Yars1 Tyrosine--tRNA ligase, cytoplasmic in Mus musculus (entries 1 to 216 of 433)

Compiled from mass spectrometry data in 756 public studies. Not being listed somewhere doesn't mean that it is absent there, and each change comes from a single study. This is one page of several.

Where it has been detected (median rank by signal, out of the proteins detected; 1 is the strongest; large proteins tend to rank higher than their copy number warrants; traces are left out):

* B16 cells — #100 of 5600 (1 study)
* E0771 cells — #130 of 6000 (1 study)
* lymph node T cells — #140 of 7000 (1 study)
* LLC cells — #130 of 5500 (1 study)
* peripheral nerve — #120 of 2900 (1 study)
* spinal cord neural stem cells — #190 of 5400 (1 study)
* embryo head — #280 of 7400 (1 study)
* forebrain excitatory neurons — #220 of 4700 (1 study)
* ventral tegmental area — #190 of 3200 (1 study)
* B16-F10 cells — #300 of 7400 (1 study)
* fibroblasts — #290 of 6400 (2 studies, 210 to 360)
* NIH-3T3 cells — #240 of 4300 (9 studies, middle half 210 to 320)
* skin fibroblasts — #280 of 5400 (1 study)
* cultured hippocampal neurons — #260 of 4400 (1 study)
* pancreas — #340 of 7400 (2 studies, 270 to 400)
* gastruloids — #280 of 5000 (1 study)
* LM3 cells — #300 of 5800 (1 study)
* Th2 cells — #380 of 7200 (2 studies, 260 to 510)
* activated splenocytes — #320 of 5000 (1 study)
* cortical neurons (Mus musculus with West Nile virus) — #320 of 4800 (1 study)
* T cells — #360 of 6100 (3 studies, 350 to 690)
* lens — #270 of 3100 (2 studies, 220 to 310)
* cortical neurons — #340 of 4800 (8 studies, middle half 310 to 580)
* quadriceps muscle — #320 of 4000 (3 studies, 71 to 1200)
* liver sinusoidal endothelial cells — #410 of 6500 (1 study)
* BMA3.1A7 cells — #390 of 5500 (1 study)
* prefrontal cortex — #390 of 5600 (4 studies, 240 to 500)
* CLU177 cells — #340 of 4100 (1 study)
* pancreatic islets — #400 of 5500 (7 studies, 130 to 1000)
* diaphragm — #430 of 6100 (1 study)
* spinal cord stem cell cultures — #390 of 4900 (1 study)
* neuroblastoma tumor — #520 of 8200 (2 studies, 410 to 630)
* RAW264.7 cells (Mus musculus with Streptococcus suis) — #310 of 2800 (1 study)
* immortalized macrophages — #350 of 3400 (2 studies, 340 to 360)
* Th17 cells — #400 of 4600 (2 studies, 240 to 560)
* primary neurons — #580 of 9200 (1 study)
* Neuro-2a cells — #440 of 5200 (4 studies, 260 to 560)
* mini-oocytes — #480 of 6000 (1 study)
* embryonic stem cells — #450 of 4900 (25 studies, middle half 310 to 830)
* cortical projection neurons — #250 of 1400 (1 study)
* Ba/F3 cells — #470 of 4900 (3 studies, 220 to 470)
* cytotoxic T cells — #540 of 6600 (5 studies, 510 to 880)
* submandibular gland — #430 of 3900 (1 study)
* neural retina — #550 of 6200 (2 studies, 280 to 820)
* dorsal root ganglion — #620 of 7900 (3 studies, 230 to 780)
* MutuDC cells — #580 of 6400 (1 study)
* CD8+ T cells — #570 of 6100 (14 studies, middle half 470 to 980)
* reprogrammed hepatocytes — #450 of 3800 (1 study)
* neural progenitor cells — #510 of 4600 (2 studies, 410 to 610)
* Paneth cells (Mus musculus with Salmonella enterica) — #520 of 4600 (1 study)
* tenocytes — #620 of 6200 (1 study)
* activated B cells — #690 of 7800 (2 studies, 540 to 840)
* spermatogonia — #620 of 5900 (2 studies, 370 to 870)
* lung tumor — #570 of 5000 (2 studies, 160 to 980)
* cortical cultures (Mus musculus with Human alphaherpesvirus 1) — #520 of 4100 (1 study)
* Paneth cells — #560 of 4600 (1 study)
* natural killer cells — #560 of 4600 (1 study)
* cortico-hippocampal neurons — #510 of 3800 (1 study)
* pericytes — #590 of 5000 (1 study)
* MEF cells — #590 of 5100 (1 study)
* glomeruli — #820 of 9700 (1 study)
* MPC3 cells — #420 of 2500 (1 study)
* hippocampal neurons — #740 of 7300 (2 studies, 720 to 760)
* colon epithelial cells — #660 of 5800 (4 studies, 400 to 950)
* C2C12 cells — #680 of 6100 (2 studies, 560 to 800)
* CGR8 cells — #680 of 6000 (1 study)
* preCFU-E bone marrow progenitors — #590 of 4400 (1 study)
* muscle satellite cells — #460 of 2700 (1 study)
* RAW264.7 cells — #560 of 3800 (6 studies, 250 to 820)
* peritoneal mast cells — #630 of 4700 (1 study)
* preosteoclasts — #680 of 5600 (1 study)
* colonic mucus — #360 of 1500 (1 study)
* corpus callosum — #660 of 5100 (2 studies, 640 to 690)
* colon epithelium (Mus musculus with Citrobacter rodentium) — #740 of 6300 (1 study)
* PMJ2-R cells — #180 of 370 (1 study)
* T-cell blasts — #600 of 4100 (1 study)
* C2C12 myoblasts — #400 of 1700 (1 study)
* muscle — #460 of 2200 (2 studies, 380 to 530)
* embryonic fibroblasts — #680 of 4800 (26 studies, middle half 450 to 860)
* neural stem cells — #590 of 3600 (4 studies, 380 to 760)
* Hoxb8 progenitor cells — #680 of 4800 (1 study)
* distal colon — #780 of 6000 (1 study)
* cancer-associated fibroblasts — #750 of 5500 (1 study)
* podocytes — #760 of 5500 (2 studies, 440 to 1100)
* AML cells — #770 of 5600 (1 study)
* pancreatic cancer organoids — #740 of 5100 (1 study)
* sublingual gland — #650 of 3900 (1 study)
* iKras PDAC cells — #750 of 5100 (1 study)
* NCU10K cells — #630 of 3600 (1 study)
* thymus — #940 of 7800 (3 studies, 840 to 1100)
* mixed forebrain culture — #620 of 3300 (1 study)
* hematopoietic progenitor cells — #870 of 6600 (1 study)
* small cell lung cancer cells — #810 of 5700 (1 study)
* cortical cultures — #550 of 2700 (2 studies)
* cardiac endothelial cells — #500 of 2100 (1 study)
* brain — #710 of 4200 (40 studies, middle half 430 to 920)
* spinal cord — #630 of 3400 (4 studies, 620 to 1100)
* spermatocytes — #920 of 7000 (1 study)
* preMegE bone marrow progenitors — #710 of 4200 (1 study)
* activated CD4+ T cells — #750 of 4600 (2 studies, 570 to 920)
* BV-2 cells — #720 of 4300 (4 studies, 400 to 1100)
* spleen — #880 of 6300 (10 studies, middle half 570 to 1000)
* large intestine — #950 of 7300 (1 study)
* retinal progenitor cells — #770 of 4700 (1 study)
* J774A.1 cells — #870 of 5900 (1 study)
* MIN6 cells — #860 of 5600 (2 studies, 620 to 1100)
* hippocampal CA pyramidal cell layer — #700 of 3800 (1 study)
* retina — #630 of 3000 (15 studies, middle half 360 to 930)
* calvarial osteoblasts — #800 of 4800 (1 study)
* striatum — #790 of 4600 (8 studies, middle half 700 to 1100)
* soleus muscle — #780 of 4500 (6 studies, 360 to 1200)
* forebrain — #800 of 4700 (2 studies, 690 to 910)
* bone marrow pro/pre-B cells — #750 of 4200 (1 study)
* intestine — #780 of 4500 (3 studies, 340 to 1200)
* mast cells — #980 of 6600 (1 study)
* Pfa1 cells — #770 of 4100 (1 study)
* embryonic cerebral cortex — #960 of 6200 (2 studies, 770 to 1100)
* lung adenocarcinoma cells — #910 of 5500 (1 study)
* naive CD8+ T cells — #840 of 4700 (2 studies, 790 to 890)
* gastrocnemius muscle — #680 of 3100 (6 studies, 77 to 970)
* hippocampus — #800 of 4200 (39 studies, middle half 610 to 980)
* B cells — #850 of 4700 (2 studies, 570 to 1100)
* bone marrow-derived macrophages — #880 of 5100 (11 studies, middle half 600 to 1200)
* testis — #900 of 5200 (7 studies, 480 to 2100)
* rectus femoris muscle — #650 of 2700 (1 study)
* proximal colon — #980 of 5900 (1 study)
* sciatic nerve — #940 of 5500 (6 studies, 86 to 1000)
* CD4+ T cells — #980 of 5900 (8 studies, middle half 790 to 1000)
* Hoxb8-FL cells — #660 of 2600 (1 study)
* cardiac outflow tract — #1000 of 6200 (1 study)
* inhibitory forebrain neurons — #790 of 3800 (1 study)
* cerebral cortex — #850 of 4300 (13 studies, middle half 560 to 1200)
* extensor digitorum longus muscle — #760 of 3400 (2 studies, 580 to 930)
* alveolar type 2 cells — #800 of 3700 (1 study)
* tail tendon — #630 of 2300 (1 study)
* heart left ventricle — #850 of 4200 (5 studies, 680 to 1100)
* colon — #760 of 3300 (12 studies, middle half 660 to 980)
* blastocyst — #870 of 4300 (4 studies, 680 to 1200)
* skeletal muscle — #750 of 3200 (14 studies, middle half 570 to 970)
* spleen B cells — #1000 of 5900 (2 studies)
* Pfa1 embryonic fibroblasts — #580 of 1900 (1 study)
* colon (Mus musculus with Citrobacter rodentium) — #920 of 4700 (1 study)
* primary hepatocytes — #940 of 4900 (2 studies, 680 to 1200)
* stomach — #1200 of 7700 (2 studies, 1000 to 1300)
* rod photoreceptors — #440 of 1100 (1 study)
* lung tumor-derived cells — #580 of 1800 (1 study)
* cerebellum — #1000 of 5500 (9 studies, middle half 680 to 1100)
* intestinal organoids — #940 of 4600 (3 studies, 820 to 1100)
* immortalized bone marrow-derived macrophages — #920 of 4400 (5 studies, 240 to 1000)
* lineage-negative bone marrow cells — #890 of 4000 (1 study)
* cortex — #700 of 2500 (5 studies, 490 to 1000)
* muscle-tendon junction — #830 of 3400 (1 study)
* frontal cortex — #930 of 4200 (3 studies, 720 to 1200)
* cultured microglia — #1200 of 7000 (1 study)
* hypothalamus — #900 of 3900 (9 studies, middle half 620 to 980)
* lymph node fibroblastic reticular cells — #760 of 2800 (1 study)
* small intestine — #1100 of 6000 (2 studies, 830 to 1400)
* leukemia stem cells — #1100 of 6100 (2 studies, 980 to 1300)
* Hoxb8-derived macrophages — #1100 of 5100 (2 studies, 930 to 1200)
* skin — #1100 of 5400 (2 studies, 1000 to 1100)
* mIMCD-3 cells — #1100 of 5100 (2 studies, 910 to 1200)
* lacrimal gland — #570 of 1500 (1 study)
* epididymal white adipose tissue — #1000 of 4600 (4 studies, 410 to 2300)
* TtT/GF cells — #670 of 2000 (1 study)
* spleen T cells — #880 of 3300 (1 study)
* muscle stem cells — #1200 of 5900 (2 studies, 1100 to 1200)
* ileum — #950 of 3800 (2 studies, 740 to 1200)
* liver endothelial cells — #980 of 4100 (1 study)
* lung — #1200 of 5700 (18 studies, middle half 630 to 1500)
* Y1 cells — #900 of 3400 (1 study)
* paw skin — #1300 of 6900 (2 studies, 1200 to 1400)
* GT1-7 cells — #950 of 3700 (1 study)
* brainstem — #900 of 3300 (1 study)
* primary myoblasts — #1100 of 5000 (2 studies, 740 to 1500)
* peritoneal exudate cells — #1100 of 4700 (1 study)
* ovary — #1300 of 6900 (2 studies, 1200 to 1400)
* jejunum — #1200 of 5400 (3 studies, 660 to 1400)
* kidney glomerulus — #1500 of 8800 (1 study)
* left atrium — #1200 of 5300 (2 studies, 950 to 1400)
* right atrium — #1200 of 5500 (2 studies, 980 to 1400)
* dentate gyrus granule cell layer — #990 of 3700 (1 study)
* medial prefrontal cortex — #790 of 2400 (1 study)
* blood basophils — #990 of 3700 (1 study)
* bEnd.3 cells — #1200 of 5300 (2 studies)
* femur — #1300 of 6200 (1 study)
* thoracic aorta — #1500 of 7900 (1 study)
* gonadal adipose tissue — #1300 of 6400 (1 study)
* 3T3-L1 adipocytes — #900 of 3000 (1 study)
* hepatoma cells — #1500 of 8600 (1 study)
* subcutaneous adipose tissue — #1300 of 6200 (2 studies, 1100 to 1500)
* pre-B cells — #920 of 3000 (2 studies, 480 to 1400)
* C2C12 myotubes — #1000 of 3700 (4 studies, 770 to 1200)
* granulosa cells — #960 of 3200 (1 study)
* liver — #1200 of 4500 (85 studies, middle half 860 to 1300)
* bone marrow — #1100 of 4400 (4 studies, 900 to 1300)
* microglia — #1300 of 5600 (10 studies, middle half 1100 to 1400)
* round spermatids — #1400 of 6100 (2 studies, 1200 to 1600)
* visceral adipose tissue — #1400 of 6300 (2 studies, 1300 to 1500)
* prostate — #970 of 3100 (2 studies, 860 to 1100)
* activated T cells — #840 of 2300 (1 study)
* nucleus pulposus — #1200 of 4300 (1 study)
* cecum — #1100 of 4200 (1 study)
* osteoclasts — #1000 of 3400 (1 study)
* aorta — #1200 of 4400 (3 studies, 870 to 1600)
* 8-cell embryo — #1100 of 3900 (2 studies, 1100 to 1200)
* alveolar macrophages — #1100 of 4000 (1 study)
* bone marrow monocytes — #1200 of 4100 (1 study)
* triceps brachii muscle — #810 of 2000 (1 study)
* lung neutrophils — #1200 of 4000 (2 studies, 1100 to 1200)
* saliva — #960 of 2700 (1 study)
* mammary tumor cells — #970 of 2800 (2 studies, 480 to 1500)
* astrocytes — #1500 of 6800 (2 studies, 1300 to 1800)
* naive CD4+ T cells — #1100 of 3500 (4 studies, 940 to 1200)
* small intestine epithelium — #1200 of 4200 (2 studies)
* pelvis — #1500 of 6100 (1 study)
* gastric epithelial cells — #1200 of 4400 (1 study)